# JEQ12_015600, Heterogeneous nuclear ribonucleoproteins A2/B1 in Ovis aries

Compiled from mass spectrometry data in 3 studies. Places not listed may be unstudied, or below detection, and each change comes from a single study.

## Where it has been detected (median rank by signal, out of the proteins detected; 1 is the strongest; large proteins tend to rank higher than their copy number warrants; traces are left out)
- lymphatic muscle cells	rank 110 of 770 (1 study)
- liver	rank 360 of 4800 (1 study)

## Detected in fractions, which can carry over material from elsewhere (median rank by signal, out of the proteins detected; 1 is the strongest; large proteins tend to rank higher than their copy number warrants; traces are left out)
- amniotic epithelial cells, microvesicle-depleted culture medium	rank 160 of 2100 (1 study)
- amniotic epithelial cells, culture medium	rank 200 of 2400 (1 study)